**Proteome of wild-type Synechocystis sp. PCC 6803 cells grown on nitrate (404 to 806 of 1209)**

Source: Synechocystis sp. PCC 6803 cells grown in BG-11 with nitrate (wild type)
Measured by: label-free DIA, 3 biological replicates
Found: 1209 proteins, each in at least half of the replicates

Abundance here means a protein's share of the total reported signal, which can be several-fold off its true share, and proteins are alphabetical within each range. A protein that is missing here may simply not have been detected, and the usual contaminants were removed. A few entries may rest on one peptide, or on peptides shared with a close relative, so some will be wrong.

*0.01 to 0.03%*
3-ketoacyl-acyl (3-ketoacyl-acyl) [sll1709]; 3-oxoacyl-[acyl-carrier (3-oxoacyl-[acyl-carrier) [slr2124]; a [slr0163]; Acetyl-coenzyme A carboxylase carboxyl transferase subunit alpha (accA) [P74638]; Acetyl-coenzyme A carboxylase carboxyl transferase subunit beta (accD) [Q57417]; Acyl carrier protein (acpP) [P20804]; Magnesium-protoporphyrin IX monomethyl ester [oxidative] cyclase 1 (acsF1) [P72584]; Aldehyde reductase AdhA (adhA) [P74721]; Alanine--tRNA ligase (alaS) [P74423]; amidase (amidase) [slr0191]; amino-acid (amino-acid) [sll0224]; anthranilate (anthranilate) [slr0055]; anti-sigma (anti-sigma) [slr1859]; Acetylglutamate kinase (argB) [P73326]; Ornithine carbamoyltransferase (argF) [Q55497]; Argininosuccinate lyase (argH) [P73257]; Arginine--tRNA ligase (argS) [Q55486]; Shikimate dehydrogenase (NADP(+)) (aroE) [P74591]; Glutaredoxin arsenate reductase (arsC) [P74313]; Asparagine--tRNA ligase (asnS) [P52276]; ATP-binding (ATP-binding) [slr1735].
ATP-binding (ATP-binding) [slr1881]; ATP synthase epsilon chain (atpC) [P26533]; ATP synthase subunit b (atpF) [P27181]; ATP synthase subunit b' (atpF2) [P27183]; ATP synthase subunit delta (atpH) [P27180]; bacterioferritin (bacterioferritin) [slr0242]; biliverdin (biliverdin) [slr1784]; (S)-8-amino-7-oxononanoate synthase BioU (bioU) [Q55650]; carotene (carotene) [sll0033]; cation-transporting (cation-transporting) [sll0672]; Sirohydrochlorin cobaltochelatase (cbiX) [Q55451]; Cytochrome c biogenesis protein CcsA (ccsA) [P72978]; Cytochrome c biogenesis protein CcsB (ccsB) [P73912]; Magnesium-protoporphyrin O-methyltransferase (chlM) [Q55467]; chromosome (chromosome) [sll6093]; Chaperone protein ClpB 1 (clpB1) [P74459]; cob(I)alamin (cob(I)alamin) [slr0260]; cobalamin (cobalamin) [slr0502]; Probable 2-phosphosulfolactate phosphatase (comB) [P73849]; CP12 [ssl3364]; Chromophore lyase CpcS/CpeS 2 (cpcS2) [P73092].
Phytochrome-like protein cph2 (cph2) [Q55434]; RNA helicase CrhR (crhR) [Q55804]; Zeta-carotene desaturase (crtQ) [P74306]; Cytochrome c oxidase subunit 2 (ctaC) [Q06474]; UTP--glucose-1-phosphate uridylyltransferase (cugP) [P74285]; Probable adenylyl-sulfate kinase (cysC) [P72940]; Serine acetyltransferase (cysE) [P74089]; CysQ [sll0895]; Cysteine--tRNA ligase (cysS) [P74330]; cytochrome (cytochrome) [sll1182]; D-alanyl-D-alanine (D-alanyl-D-alanine) [slr1924]; 4-hydroxy-tetrahydrodipicolinate synthase (dapA) [Q55513]; GTPase Der (der) [P74120]; Diflavin flavoprotein A 1 (dfa1) [Q55393]; Protein DrgA (drgA) [Q55233]; Drug sensory protein A (dspA) [P20169]; D-aminoacyl-tRNA deacylase (dtd3) [P73335]; dTDP-4-dehydrorhamnose (dTDP-4-dehydrorhamnose) [slr1933]; dTDP-glucose (dTDP-glucose) [slr0809]; exopolyphosphatase (exopolyphosphatase) [sll1546]; Beta-ketoacyl-[acyl-carrier-protein] synthase III (fabH) [P73951].
Fructose-bisphosphate aldolase class 1 (fda) [P74309]; ferredoxin, (ferredoxin) [slr1828]; Signal recognition particle protein (ffh) [P74214]; Methionyl-tRNA formyltransferase (fmt) [Q55163]; Probable dihydroneopterin aldolase (folB) [P74342]; Bifunctional protein FolD (folD) [Q55626]; GTP cyclohydrolase 1 (folE) [Q55759]; FraH [slr0298]; fructokinase (fructokinase) [slr1448]; ATP-dependent zinc metalloprotease FtsH 1 (ftsH1) [P73179]; Ferric uptake regulation protein (fur) [P74739]; Probable succinate-semialdehyde dehydrogenase [NADP(+)] (gabD) [Q55585]; Glycine dehydrogenase (decarboxylating) (gcvP) [P74416]; Glucosylglycerol-phosphate synthase (ggpS) [P74258]; Glucokinase (glk) [Q55855]; Probable lactoylglutathione lyase (gloA) [Q55595]; Citrate synthase (gltA) [Q59977]; Glutamate--tRNA ligase (gltX) [Q55778]; glucokinase (glucokinase) [slr0329]; glucose-1-phosphate (glucose-1-phosphate) [slr0983]; glutamate (glutamate) [sll1641].
glycolate (glycolate) [sll0404]; Glycine--tRNA ligase beta subunit (glyS) [Q55690]; Guanylate kinase (gmk) [P72648]; Glycerol-3-phosphate dehydrogenase [NAD(P)+] (gpsA) [P73033]; Hydroperoxy fatty acid reductase Gpx2 (gpx2) [P73824]; Porphobilinogen deaminase (hemC) [P73660]; Putative serine protease HhoB (hhoB) [P73940]; ATP phosphoribosyltransferase (hisG) [Q55503]; Imidazole glycerol phosphate synthase subunit HisH (hisH) [Q55805]; Histidine biosynthesis bifunctional protein HisIE (hisI) [P74755]; ATP phosphoribosyltransferase regulatory subunit (hisZ) [P74592]; Protein IcfG (icfG) [P37979]; Probable branched-chain-amino-acid aminotransferase (ilvE) [P54691]; Acetolactate synthase small subunit (ilvH) [Q55141]; Translation initiation factor IF-2 (infB) [P72689]; Translation initiation factor IF-3 (infC) [P72874]; inositol (inositol) [sll1329]; 4-diphosphocytidyl-2-C-methyl-D-erythritol kinase (ispE) [P72663]; 4-hydroxy-3-methylbut-2-en-1-yl diphosphate synthase (ferredoxin) (ispG) [P73672]; 4-hydroxy-3-methylbut-2-enyl diphosphate reductase (ispH) [Q55643]; Circadian clock protein KaiC2 (kaiC2) [P73860].
Potassium-transporting ATPase ATP-binding subunit (kdpB) [P73867]; L-cysteine/cystine (L-cysteine/cystine) [slr2143]; Elongation factor 4 (lepA) [P74751]; Probable signal peptidase I-2 (lepB2) [P73157]; 3-isopropylmalate dehydrogenase (leuB) [P73960]; 3-isopropylmalate dehydratase small subunit (leuD) [P74207]; DNA ligase (ligA) [P72588]; Lipid-A-disaccharide synthase (lpxB) [Q57310]; UDP-3-O-acyl-N-acetylglucosamine deacetylase (lpxC) [P72988]; Lysine--tRNA ligase (lysS) [P73443]; magnesium (magnesium) [slr1055]; 4-alpha-glucanotransferase (malQ) [P72785]; mannose-1-phosphate (mannose-1-phosphate) [sll1496]; Methionine--tRNA ligase (metG) [Q55729]; tRNA-2-methylthio-N(6)-dimethylallyladenosine synthase (miaB) [P73127]; Septum site-determining protein MinD (minD) [Q55900]; tRNA modification GTPase MnmE (mnmE) [P73839]; Molybdopterin molybdenumtransferase (moeA) [Q55368]; S-methyl-5'-thioadenosine phosphorylase (mtnP) [P0DJF8]; UDP-N-acetylenolpyruvoylglucosamine reductase (murB) [P74529]; UDP-N-acetylmuramoylalanine--D-glutamate ligase (murD) [P73668].
UDP-N-acetylglucosamine--N-acetylmuramyl-(pentapeptide) pyrophosphoryl-undecaprenol N-acetylglucosamine transferase (murG) [P74657]; N-acetylmuramic acid 6-phosphate etherase (murQ) [P73585]; mutator (mutator) [sll1045]; Formamidopyrimidine-DNA glycosylase (mutM) [P74290]; L-aspartate oxidase (nadB) [P74562]; Glutamine-dependent NAD(+) synthetase (nadE) [P74292]; NAD kinase 2 (nadK2) [P74430]; Nitrate reductase (narB) [P73448]; Demethylphylloquinone reductase NdbB (ndbB) [P73735]; NAD(P)H-quinone oxidoreductase chain 4-1 (ndhD1) [P32421]; NAD(P)H-quinone oxidoreductase subunit M (ndhM) [P74338]; NAD(P)H-quinone oxidoreductase subunit N (ndhN) [P74069]; Nucleoside diphosphate kinase (ndk) [P74494]; Low-affinity Na(+)/H(+) antiporter NhaS1 (nhaS1) [P73863]; High-affinity Na(+)/H(+) antiporter NhaS3 (nhaS3) [Q55190]; Putative pyruvate-flavodoxin oxidoreductase (nifJ) [P52965]; nitrate/nitrite (nitrate/nitrite) [sll1453]; Bifunctional NAD(P)H-hydrate repair enzyme Nnr (nnr) [P74217]; Global nitrogen regulator (ntcA) [P33779]; GTPase Obg (obg) [P72931]; oligopeptidase (oligopeptidase) [slr0659].
oligopeptide-binding (oligopeptide-binding) [sll1699]; Probable copper-transporting ATPase PacS (pacS) [P73241]; Heme oxygenase 1 (pbsA1) [P72849]; Phytoene dehydrogenase (pds) [P29273]; Pyridoxine 5'-phosphate synthase (pdxJ) [P72776]; Cytochrome b6-f complex subunit 4 (petD) [P27589]; Ferredoxin-1 (petF) [P27320]; ATP-dependent 6-phosphofructokinase 1 (pfkA1) [P72830]; ATP-dependent 6-phosphofructokinase 2 (pfkA2) [Q55988]; 6-phosphogluconolactonase (pgl) [P74618]; Phenylalanine--tRNA ligase alpha subunit (pheS) [Q55187]; phosphate-binding (phosphate-binding) [sll0540]; phosphoglucomutase/phosphomannomutase (phosphoglucomutase/phosphomannomutase) [slr1334]; phosphoglycerate (phosphoglycerate) [sll0395]; phosphoprotein (phosphoprotein) [slr1856]; phytochrome-like (phytochrome-like) [slr1393]; plasmid (plasmid) [sll7044]; Cation-transporting ATPase pma1 (pma1) [P37367]; PmbA [slr1435]; positive (positive) [sll0038]; Polyphosphate kinase (ppk) [Q55898].
Phosphoenolpyruvate synthase (ppsA) [Q55905]; Ribosomal protein L11 methyltransferase (prmA) [P73820]; Gamma-glutamyl phosphate reductase 1 (proA1) [P54902]; Pyrroline-5-carboxylate reductase (proC) [P74572]; processing (processing) [sll2009]; prohibitin (prohibitin) [slr1106]; Proline--tRNA ligase (proS) [P73942]; protease (protease) [slr0535]; Photosystem I reaction center subunit PsaK 2 (psaK2) [P74564]; Photosystem II lipoprotein Psb27 (psb27) [P74367]; Cytochrome b559 subunit beta (psbF) [P09191]; Photosystem II reaction center protein H (psbH) [P14835]; CyanoP (psbP) [P73952]; CyanoQ (psbQ) [P73048]; Adenylosuccinate lyase (purB) [P74384]; Phosphoribosylaminoimidazole-succinocarboxamide synthase (purC) [P73471]; N5-carboxyaminoimidazole ribonucleotide synthase (purK) [P74724]; Phosphoribosylformylglycinamidine cyclo-ligase (purM) [Q55422]; Formate-dependent phosphoribosylglycinamide formyltransferase (purT) [Q55336]; Pyruvate kinase 1 (pyk1) [Q55863]; Dihydroorotate dehydrogenase (quinone) (pyrD) [P74782].
Orotate phosphoribosyltransferase (pyrE) [Q55574]; Uridylate kinase (pyrH) [P74457]; Bifunctional protein PyrR (pyrR) [Q55758]; S-adenosylmethionine:tRNA ribosyltransferase-isomerase (queA) [Q55850]; NADPH-dependent 7-cyano-7-deazaguanine reductase (queF) [Q55978]; RuBisCO accumulation factor 1 (raf1) [Q55875]; Riboflavin biosynthesis protein RibBA (ribBA) [P74104]; Ribonuclease E (rne) [P72656]; Ribonuclease J (rnj) [P54123]; DNA-binding dual master transcriptional regulator RpaA (rpaA) [Q55890]; Ribose-5-phosphate isomerase A (rpiA) [Q55766]; Large ribosomal subunit protein uL10 (rplJ) [P23350]; Large ribosomal subunit protein uL22 (rplV) [P73315]; Large ribosomal subunit protein bL25 (rplY) [P73289]; Large ribosomal subunit protein uL29 (rpmC) [P73312]; Large ribosomal subunit protein bL33 (rpmG) [P48958]; Large ribosomal subunit protein bL35 (rpmI) [P48959]; DNA-directed RNA polymerase subunit omega (rpoZ) [P74352]; Small ribosomal subunit protein bS6 (rpsF) [P73636]; Small ribosomal subunit protein uS12 (rpsL) [P74230]; Small ribosomal subunit protein uS15 (rpsO) [P72866].
Small ribosomal subunit protein bS16 (rpsP) [P74410]; Sugar fermentation stimulation protein homolog (sfsA) [P73664]; Uncharacterized protein sll0036 (sll0036) [Q55452]; Putative arsenical pump-driving ATPase (sll0086) [Q55794]; Putative ammonium transporter sll0108 (sll0108) [P54147]; Long-chain acyl-[acyl-carrier-protein] reductase (sll0209) [Q55687]; Uncharacterized protein sll0335 (sll0335) [Q55587]; Putative esterase sll0410 (sll0410) [Q55116]; GDT1-like protein sll0615 (sll0615) [P52876]; Uncharacterized transporter sll0640 (sll0640) [P72958]; Putative peroxiredoxin sll0755 (sll0755) [Q55624]; Uncharacterized protein sll0772 (sll0772) [P15730]; Uncharacterized oxidoreductase sll0816 (sll0816) [P74041]; Putative amidase (sll0828) [Q55424]; Uncharacterized methyltransferase sll0829 (sll0829) [Q55423]; Carboxyaminopropylagmatine decarboxylase (sll0873) [P73562]; Uncharacterized protein sll0936 (sll0936) [P72861]; Putative ammonium transporter sll1017 (sll1017) [P72935]; 1,4-dihydroxy-2-naphthoate (sll1127); Uncharacterized protein sll1178 (sll1178) [P74178]; Uncharacterized methyltransferase sll1242 (sll1242) [P42349].
Uncharacterized ribonuclease sll1290 (sll1290) [P73177]; Putative 5'-nucleotidase alr3139 (sll1459) [P73440]; Uncharacterized protein sll1895 (sll1895) [P74101]; Uncharacterized RNA methyltransferase sll1967 (sll1967) [P73374]; Uncharacterized protein slr0039 (slr0039) [Q55458]; Iron-sulfur cluster assembly SufBD family protein slr0074 (slr0074) [Q55790]; Probable ATP-dependent transporter slr0075 (slr0075) [Q55791]; Iron-sulfur cluster assembly SufBD family protein slr0076 (slr0076) [Q55792]; Uncharacterized oxidoreductase slr0229 (slr0229) [Q55702]; Uncharacterized methyltransferase slr0309 (slr0309) [Q55914]; Uncharacterized RNA pseudouridine synthase slr0361 (slr0361) [Q55578]; dITP/XTP pyrophosphatase (slr0402) [P74432]; CinA-like protein (slr0427) [Q55760]; Ycf66-like protein (slr0503) [Q55823]; Thylakoid membrane protein slr0575 (slr0575) [Q55403]; Thylakoid-associated protein slr0729 (slr0729) [P72673]; Metalloprotease slr0863 (slr0863) [P73754]; Probable small ribosomal subunit protein cS23 (slr0923) [Q55385]; Uncharacterized tRNA/rRNA methyltransferase slr0955 (slr0955) [P74328]; Probable transcriptional regulatory protein slr0989 (slr0989) [P74514]; Putative tRNA (cytidine(34)-2'-O)-methyltransferase (slr0992) [P74516].
Thioredoxin-like protein slr1139 (slr1139) [P73263]; Uncharacterized protein slr1261 (slr1261) [P73801]; Uncharacterized protein slr1353 (slr1353) [P42350]; Putative nickel insertion protein (slr1411) [P72725]; Putative carboxypeptidase slr1534 (slr1534) [P74220]; Probable ketoamine kinase slr1563 (slr1563) [P74594]; Thylakoid membrane protein slr1796 (slr1796) [P72804]; Putative zinc metalloprotease slr1821 (slr1821) [P73714]; Uncharacterized protein slr1851 (slr1851) [P73063]; Uncharacterized PIN and TRAM-domain containing protein slr1972 (slr1972) [P74117]; Biosynthetic arginine decarboxylase 1 (speA1) [P74576]; Biosynthetic arginine decarboxylase 2 (speA2) [P72587]; N(1)-aminopropylagmatine ureohydrolase (speB1) [P72703]; squalene-hopene-cyclase (squalene-hopene-cyclase) [slr2089]; succinyl-CoA (succinyl-CoA) [sll1023]; sulfoquinovosyldiacylglycerol (sulfoquinovosyldiacylglycerol) [slr0384]; 5'-nucleotidase SurE (surE) [P74709]; Bifunctional protein ThiO/ThiG (thiO/thiG) [Q55710]; Homoserine kinase (thrB) [P73646]; threonine (threonine) [sll1688]; Flavin-dependent thymidylate synthase (thyX) [P73053].
DNA topoisomerase 1 (topA) [P73810]; transcriptional (transcriptional) [sll1872]; Methylenetetrahydrofolate--tRNA-(uracil-5-)-methyltransferase TrmFO (trmFO) [Q55692]; Tryptophan synthase alpha chain (trpA) [P77960]; Anthranilate synthase component 1 (trpE) [P20170]; Tryptophan--tRNA ligase (trpS) [P73655]; Thiol:disulfide interchange protein TxlA homolog (txlA) [P73920]; urea (urea) [slr1201]; UvrABC system protein A (uvrA) [P73412]; Photosystem II assembly factor Ycf39 (ycf39) [P74429].

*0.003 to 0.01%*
2-hydroxyacid (2-hydroxyacid) [slr1556]; 5-oxoprolinase (5-oxoprolinase) [slr0697]; a [sll1473]; ABC-transporter (ABC-transporter) [sll1481]; Acetate kinase (ackA) [P73162]; aluminum (aluminum) [slr0580]; Adenine phosphoribosyltransferase (apt) [P73935]; 3-dehydroquinate synthase (aroB) [P73997]; beta-carotene (beta-carotene) [slr0088]; Bicarbonate transporter BicA (bicA) [Q55415]; Photosystem I biogenesis protein BtpA (btpA) [P72966]; carboxymuconolactone (carboxymuconolactone) [slr1853]; Carboxysome shell protein CcmK3 (ccmK3) [P73406]; Carboxysome assembly protein CcmN (ccmN) [P72757]; Carboxysome shell protein CcmP (ccmP) [Q55550]; CDP-glucose (CDP-glucose) [slr0984]; cell (cell) [slr1747]; Light-independent protochlorophyllide reductase subunit B (chlB) [Q55607]; chlorophyll (chlorophyll) [slr0056]; ATP-dependent Clp protease proteolytic subunit 1 (clpP1) [P54416]; ATP-dependent Clp protease ATP-binding subunit ClpX (clpX) [Q55510].
Coenzyme A biosynthesis bifunctional protein CoaBC (coaBC) [P73881]; cobalt-chelatase (cobalt-chelatase) [slr1211]; Probable cysteine desulfurase (csd) [Q55793]; dTDP-6-deoxy-L-mannose-dehydrogenase (dTDP-6-deoxy-L-mannose-dehydrogenase) [sll1395]; GTPase Era (era) [Q55526]; exodeoxyribonuclease (exodeoxyribonuclease) [sll1854]; expression (expression) [slr1694]; Malonyl CoA-acyl carrier protein transacylase (fabD) [P73242]; ferredoxin (ferredoxin) [sll1584]; fibrillin (fibrillin) [slr1024]; Signal recognition particle receptor FtsY (ftsY) [P73930]; Fumarate hydratase class II (fumC) [Q55674]; Glycine cleavage system H protein (gcvH) [P73560]; Aminomethyltransferase (gcvT) [P54261]; Glutathione hydrolase proenzyme (ggt) [P74181]; Hydroxyacylglutathione hydrolase (gloB) [P72933]; Glycerol-3-phosphate dehydrogenase (glpD) [P74257]; Glutaminase (glsA) [P73903]; Hydroperoxy fatty acid reductase gpx1 (gpx1) [P74250]; Glucose transport protein (gtr) [P15729]; Ferrochelatase (hemH) [P54225].
1-(5-phosphoribosyl)-5-[(5-phosphoribosylamino)methylideneamino] imidazole-4-carboxamide isomerase (hisA) [P74561]; Histidinol-phosphate aminotransferase (hisC) [P73807]; Histidine--tRNA ligase (hisS) [Q55653]; Carbamoyltransferase HypF (hypF) [Q55638]; Translation initiation factor IF-1 (infA) [P73301]; iron-sulfur (iron-sulfur) [slr2059]; 2-C-methyl-D-erythritol 2,4-cyclodiphosphate synthase (ispF) [P73426]; 2-succinyl-5-enolpyruvyl-6-hydroxy-3-cyclohexene-1-carboxylate synthase (menD) [Q55725]; 2-phytyl-1,4-naphtoquinone methyltransferase (menG) [P72818]; Probable septum site-determining protein MinC (minC) [Q55901]; Putative cell division topological specificity factor (minE) [Q55899]; tRNA-specific 2-thiouridylase MnmA (mnmA) [P73755]; tRNA uridine 5-carboxymethylaminomethyl modification enzyme MnmG (mnmG) [Q55694]; UDP-N-acetylglucosamine 1-carboxyvinyltransferase (murA) [Q55673]; DNA mismatch repair protein MutS (mutS) [P73769]; N-acylglucosamine (N-acylglucosamine) [slr1975]; NAD kinase 1 (nadK1) [P73955]; ndhF3 [sll1594]; NAD(P)H-quinone oxidoreductase subunit O (ndhO) [P74771]; Na(+)/H(+) antiporter NhaS5 (nhaS5) [Q55736]; Bifunctional pantoate ligase/cytidylate kinase (panC/cmk) [Q55074].
DNA topoisomerase 4 subunit A (parC) [P73077]; Poly(3-hydroxyalkanoate) polymerase subunit PhaC (phaC) [P73390]; phosphate (phosphate) [sll0337]; phosphoribosylglycinamide (phosphoribosylglycinamide) [slr0477]; DNA polymerase I (polA) [Q55971]; precorrin (precorrin) [slr0969]; Peptide chain release factor 2 (prfB) [P74476]; Peptide chain release factor 3 (prfC) [P73473]; Peptidyl-tRNA hydrolase (pth) [Q59989]; Aspartate carbamoyltransferase catalytic subunit (pyrB) [P74163]; quinol (quinol) [slr1379]; Ribosomal protein uS12 methylthiotransferase RimO (rimO) [Q55803]; Ribosome maturation factor RimP (rimP) [P72687]; Ribonuclease Z (rnz) [Q55132]; Large ribosomal subunit protein uL16 (rplP) [P73313]; Response regulator Rre1 (rre1) [P72781]; Ribosomal RNA small subunit methyltransferase G (rsmG) [Q55787]; Adaptive-response sensory kinase SasA (sasA) [Q55630]; Probable hydrolase sll0100 (sll0100) [P54984]; Uncharacterized ABC transporter ATP-binding protein sll0182 (sll0182) [Q55774]; UPF0053 protein sll0260 (sll0260) [P74409].
2-methyl-6-phytyl-1,4-hydroquinone methyltransferase (sll0418) [P74388]; ABC transporter (sll0759); Uncharacterized protein sll0944 (sll0944) [P77971]; Sll1080 protein (sll1080); Probable ketose 3-epimerase (sll1304) [P73599]; Apocarotenoid-15,15'-oxygenase (sll1541) [P74334]; Uncharacterized protein sll1613 (sll1613) [P73841]; Putative quercetin 2,3-dioxygenase sll1773 (sll1773) [P73623]; Ycf55-like protein (sll1879) [P74126]; UPF0047 protein sll1880 (sll1880) [P74125]; ABC transporter (sll1927); Putative protease slr0021 (slr0021) [Q55682]; DnAJ-like protein slr0093 (slr0093) [P50027]; Uncharacterized protein slr0104 (slr0104) [P54371]; Cation or drug efflux system protein (slr0454); Uncharacterized protein slr0903 (slr0903) [Q55371]; Universal stress protein Slr1101 (slr1101) [P72745]; Slr1302 protein (slr1302); Uncharacterized protein slr1565 (slr1565) [P74596]; Purine nucleoside phosphorylase slr1573 (slr1573) [P74606]; Uncharacterized tRNA/rRNA methyltransferase slr1673 (slr1673) [P74261].
Uncharacterized protein slr1819 (slr1819) [P73709]; Uncharacterized monothiol glutaredoxin ycf64-like (slr1846) [P73056]; Nucleoid-associated protein slr1847 (slr1847) [P73057]; Chromosome partition protein Smc (smc) [P73340]; Serine/threonine-protein kinase B (spkB) [P74297]; Serine/threonine-protein kinase D (spkD) [P54735]; Probable guanosine-3',5'-bis(diphosphate) 3'-pyrophosphohydrolase (spoT) [P74007]; Inositol-1-monophosphatase (suhB) [P74158]; Queuine tRNA-ribosyltransferase (tgt) [Q55983]; Protein Thf1 (thf1) [P73956]; tRNA N6-adenosine threonylcarbamoyltransferase (tsaD) [P74034]; Tyrosine--tRNA ligase (tyrS) [P73141]; UDP-N-acetylglucosamine (UDP-N-acetylglucosamine) [slr0624]; Isoprenyl transferase (uppS) [Q55482]; zinc (zinc) [slr2043].